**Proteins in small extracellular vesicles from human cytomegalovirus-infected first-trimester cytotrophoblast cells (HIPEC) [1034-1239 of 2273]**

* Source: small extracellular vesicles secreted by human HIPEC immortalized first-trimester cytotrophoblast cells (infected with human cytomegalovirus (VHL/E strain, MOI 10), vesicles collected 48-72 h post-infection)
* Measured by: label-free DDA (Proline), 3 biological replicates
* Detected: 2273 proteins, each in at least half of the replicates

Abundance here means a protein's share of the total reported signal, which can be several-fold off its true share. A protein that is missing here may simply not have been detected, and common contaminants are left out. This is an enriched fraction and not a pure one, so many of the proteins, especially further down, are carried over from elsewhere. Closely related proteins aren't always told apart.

Gene name,Abundance (ppm),Annotated in
ATP11C,110,cell membrane and endoplasmic reticulum
COPS6,110,nucleus and cytoplasm
CC2D1B,110,nucleus
SEC22B,110,endoplasmic reticulum and Golgi
DBNL,110,cytoplasm and cytoskeleton
SH3KBP1,110,cytoplasm and cytoskeleton
GOLGA7,110,Golgi
KRT8,110,cytoplasm and nucleus
PGM1,110,cytoplasm
MEMO1,110,
TCEA1,110,nucleus
RTRAF,110,nucleus and cytoplasm
CNBP,110,nucleus and cytoplasm
CDC42BPB,100,cytoplasm and cell membrane
PFN2,100,cytoplasm and cytoskeleton
HK1,100,mitochondrion and cytoplasm
AP1G1,100,Golgi and cytoplasmic vesicle
CD109,100,cell membrane
CLUH,100,cytoplasm and cytoplasmic granule
SNU13,100,nucleus and nucleolus
RAB12,100,recycling endosome membrane and lysosome
PSMB4,100,cytoplasm and nucleus
SPCS2,100,endoplasmic reticulum
TJP2,100,cell junction and adherens junction
HYOU1,100,endoplasmic reticulum
RBP1,100,cytoplasm and lipid droplet
RPS27,100,cytoplasm and nucleus
SLC25A6,100,mitochondrion and membrane
CRIP1,100,
DHX29,100,cytoplasm
SNRPE,100,cytoplasm and cytosol
PLA2G4A,100,cytoplasm and Golgi
CASC3,100,cytoplasm and perinuclear region
GNA11,100,cell membrane and cytoplasm
PDS5B,100,nucleus
TGFB1I1,100,cell junction and focal adhesion
NCBP1,100,nucleus and cytoplasm
EFHD2,100,membrane raft
MYADM,100,membrane
CDH13,100,cell membrane and cytoplasm
PRKAR2A,100,cytoplasm and cell membrane
RHOB,100,late endosome membrane and cell membrane
UBE2Z,100,cytoplasm and nucleus
PGM2,100,cytoplasm and cytosol
VPS37C,99,late endosome membrane
UBE2V1,99,nucleus
RHOJ,99,cell membrane
KHDRBS1,99,nucleus and cytoplasm
SERBP1,98,
RPL31,98,cytoplasm
PYCR3,98,cytoplasm
SEC23IP,98,cytoplasmic vesicle and copii-coated vesicle membrane
SNRPA,98,nucleus
UBA2,98,cytoplasm and nucleus
HNRNPDL,98,nucleus and cytoplasm
EIF3G,97,cytoplasm and nucleus
TPM1,97,cytoplasm and cytoskeleton
ESYT2,97,cell membrane and endoplasmic reticulum
NANS,97,
GALK1,97,
ABCF2,97,
TOP2A,97,cytoplasm and nucleus
ACSL3,96,mitochondrion and peroxisome
RALA,96,cell membrane and cleavage furrow
BLVRB,96,cytoplasm
DPM1,96,endoplasmic reticulum
PREP,96,cytoplasm
CRABP1,96,cytoplasm
UBE2V2,96,
SAR1B,95,endoplasmic reticulum and Golgi
FXR1,94,cytoplasm and cytoplasmic ribonucleoprotein granule
STAT3,94,cytoplasm and nucleus
AGRN,94,secreted and extracellular space
VASP,93,cytoplasm and cytoskeleton
TBC1D10A,93,cell projection and microvillus
PHF5A,93,nucleus
GNE,93,cytoplasm and cytosol
AK1,93,cytoplasm
CSNK2A2,93,nucleus and cytoplasm
CAVIN2,93,cytoplasm and cytosol
LIMA1,92,cytoplasm and cell junction
ZC3H10,92,nucleus
SNRNP200,92,nucleus
SRRT,92,nucleus and nucleoplasm
DYNC1LI2,92,cytoplasm and cytoskeleton
ADH1A,92,cytoplasm
MYG1,91,nucleus and nucleoplasm
MLEC,91,endoplasmic reticulum
HMGB2,91,nucleus and chromosome
COPS2,91,cytoplasm and nucleus
PAN3,91,cytoplasm and p-body
H2AZ2,90,nucleus and chromosome
AIDA,90,
UBB,90,cytoplasm and nucleus
UMPS,90,
COPS5,90,cytoplasm and cytosol
TXNRD1,90,cytoplasm and nucleus
DNAJC13,89,early endosome and early endosome membrane
NOMO1,89,endoplasmic reticulum
DDX46,89,nucleus and cajal body
IFIT5,89,cell projection and ruffle membrane
NUP205,89,nucleus and nuclear pore complex
TUBB2A,88,cytoplasm and cytoskeleton
USP8,88,cytoplasm and nucleus
GPS1,88,cytoplasm and nucleus
GNAI1,88,nucleus and cytoplasm
PSME1,88,
CRKL,88,
MAP1LC3B,87,cytoplasmic vesicle and autophagosome membrane
KPNA3,87,cytoplasm and nucleus
CUL1,87,
TOMM70,87,mitochondrion
CUL3,86,nucleus and Golgi
PGRMC2,86,membrane and nucleus
APPL1,86,early endosome membrane and nucleus
SRSF6,85,nucleus
RANGAP1,85,cytoplasm and nucleus
SMURF1,85,cytoplasm and cell membrane
GTPBP1,84,cytoplasm
NEDD8,84,nucleus
EPN1,83,cytoplasm and cell membrane
SDC2,83,membrane
CBX3,83,nucleus
SEC23B,83,cytoplasmic vesicle and copii-coated vesicle membrane
GSTM5,83,cytoplasm
TXNDC5,83,endoplasmic reticulum
GMPS,83,cytoplasm and cytosol
DCTN1,83,cytoplasm and cytoskeleton
DDX47,82,nucleus and nucleolus
ARL8A,82,late endosome membrane and lysosome
GIPC1,82,cytoplasm and membrane
SRPK1,81,cytoplasm and nucleus
UBE2I,81,nucleus and cytoplasm
SNF8,81,cytoplasm and endosome membrane
KIF4A,81,nucleus and cytoplasm
TRIP13,81,
PRRC1,81,Golgi and cytoplasm
SCAMP3,81,membrane
ETFA,81,mitochondrion
ARL2,81,mitochondrion and cytoplasm
RPS27A,81,cytoplasm and nucleus
CTBP1,80,cytoplasm and nucleus
HDAC2,80,nucleus and cytoplasm
DIS3,79,cytoplasm and nucleus
TMEM30A,79,membrane and cell membrane
PRDX2,79,cytoplasm
DLST,79,mitochondrion and nucleus
PLPP1,79,cell membrane and apical cell membrane
ATP5PO,79,mitochondrion
PAN2,79,cytoplasm and p-body
ESD,78,cytoplasm and cytoplasmic vesicle
SBDS,78,cytoplasm and nucleus
TOM1L2,78,
HSD17B10,78,mitochondrion
COL18A1,78,secreted and extracellular space
GOT2,78,mitochondrion and cell membrane
PDLIM1,77,cytoplasm and cytoskeleton
SQSTM1,77,cytoplasmic vesicle and autophagosome
ANKFY1,77,cytoplasm and endosome membrane
PSME3,77,nucleus and cytoplasm
NUP93,77,nucleus and nuclear pore complex
MCU,77,mitochondrion
MYBBP1A,77,cytoplasm and nucleus
UTRN,77,
ACO2,76,mitochondrion
SEC13,76,cytoplasmic vesicle and copii-coated vesicle membrane
H2BC3,76,nucleus and chromosome
ERH,76,nucleus
SNX3,75,early endosome and cytoplasmic vesicle
SRSF7,75,nucleus and cytoplasm
UGP2,75,cytoplasm
ISYNA1,75,cytoplasm
DCTN2,75,cytoplasm and cytoskeleton
RAB11B,74,recycling endosome membrane and cytoplasmic vesicle
CTTN,74,cytoplasm and cytoskeleton
EIF1,74,cytoplasm
FAT1,74,cell membrane and nucleus
XRN2,74,nucleus and nucleolus
FAAH,74,endomembrane system and cytoplasm
RFFL,74,cytoplasm and cytosol
CYSTM1,73,membrane
ANP32A,73,nucleus and cytoplasm
CNN1,73,
GSR,73,mitochondrion and cytoplasm
PSME2,73,
SLC25A10,73,mitochondrion
PRPF6,73,nucleus and nucleoplasm
BAG5,72,
SMS,72,
SLC29A1,72,basolateral cell membrane and apical cell membrane
GMPR2,72,
NAA10,72,cytoplasm and nucleus
TBCA,72,cytoplasm and cytoskeleton
STX12,71,endosome membrane and Golgi
MBNL1,71,nucleus and cytoplasm
HPRT1,71,cytoplasm
FXR2,71,cytoplasm and cytoplasmic ribonucleoprotein granule
ECPAS,71,endoplasmic reticulum and endosome
FHL2,71,cytoplasm and nucleus
EPHB2,71,cell membrane and cell projection
DLD,71,mitochondrion and nucleus
FERMT3,71,cell projection and podosome
PPP6C,70,mitochondrion and cytoplasm
NRAS,70,cell membrane and Golgi
VBP1,70,cytoplasm and nucleus
HERC4,70,cytoplasm and cytosol